== MYOM2 (Myomesin 2) in Sus scrofa ==

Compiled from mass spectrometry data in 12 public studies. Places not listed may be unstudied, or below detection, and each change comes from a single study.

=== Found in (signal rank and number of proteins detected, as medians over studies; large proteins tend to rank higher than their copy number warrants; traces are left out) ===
  heart  no. 14 of 1400 (1 study)
  left atrium  no. 45 of 5200 (1 study)
  right atrium  no. 46 of 5200 (1 study)
  right ventricle  no. 46 of 5000 (1 study)
  skeletal muscle  no. 35 of 1900 (2 studies, 29 to 41)
  left ventricle  no. 64 of 5000 (1 study)
  fermented sausage (Sus scrofa with Lactococcus lactis)  no. 52 of 1900 (1 study)
  heart left ventricle  no. 76 of 2400 (2 studies, 31 to 120)
  vocal fold  no. 63 of 1600 (1 study)
  longissimus dorsi muscle  no. 120 of 5100 (1 study)
  skeletal muscle  no. 55 of 780 (1 study)
  heart  no. 120 of 2400 (1 study)

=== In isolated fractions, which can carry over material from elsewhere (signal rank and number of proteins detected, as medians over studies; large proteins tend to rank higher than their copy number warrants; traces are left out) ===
  heart, extracellular matrix  no. 160 of 530 (1 study)

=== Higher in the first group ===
  longissimus dorsi muscle of large-body Lijiang pigs; 6 months vs 0 months old, large-body Lijiang pigs: 7.1-fold (n=3)
  longissimus dorsi muscle of small-body Lijiang pigs; 6 months vs 0 months old, small-body Lijiang pigs: 5-fold (n=3)

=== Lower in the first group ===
  exudate from pork longissimus lumborum muscle, peptides below 10 kDa; storage at -2 C for 25 days vs fresh: quantified only in fresh (n=3)
  exudate from pork longissimus lumborum muscle, peptides below 10 kDa; storage at 25 C for 15 hours vs fresh: quantified only in fresh (n=3)
  skeletal muscle (tibialis cranialis) of 3.5-month-old pigs; Duchenne muscular dystrophy model (DMD exon 52 deletion) vs wild type: 2.5-fold (n=3)